# RPS6 (Small ribosomal subunit protein eS6), Gallus gallus

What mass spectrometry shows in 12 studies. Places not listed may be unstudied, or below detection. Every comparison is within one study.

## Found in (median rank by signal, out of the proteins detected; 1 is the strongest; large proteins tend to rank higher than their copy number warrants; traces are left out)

- chondrogenic micromass culture	rank 64 of 5900 (1 study)
- midbrain	rank 170 of 5800 (1 study)
- skeletal muscle	rank 82 of 1000 (1 study)
- liver	rank 160 of 3300 (2 studies, 71 to 260)
- bursa of Fabricius (Gallus gallus with Reticuloendotheliosis virus)	rank 240 of 5600 (1 study)
- DF-1 cells	rank 190 of 2800 (1 study)
- DF-1 cells (Gallus gallus with Infectious bursal disease virus)	rank 190 of 2900 (1 study)
- DT40 cells	rank 270 of 5100 (2 studies, 180 to 360)
- brain	rank 400 of 6300 (1 study)
- embryonic fibroblasts	rank 350 of 2300 (1 study)

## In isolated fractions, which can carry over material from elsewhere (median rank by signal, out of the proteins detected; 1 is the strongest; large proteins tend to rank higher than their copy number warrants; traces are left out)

- cultured cells, chromosome scaffold	rank 2 of 300 (1 study)
- DT40 cells, chromatin	rank 660 of 4200 (1 study)

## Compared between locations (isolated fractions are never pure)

- Gallus gallus embryo cells; migrasomes (collagen) vs cell body: 1.9-fold higher (n=3)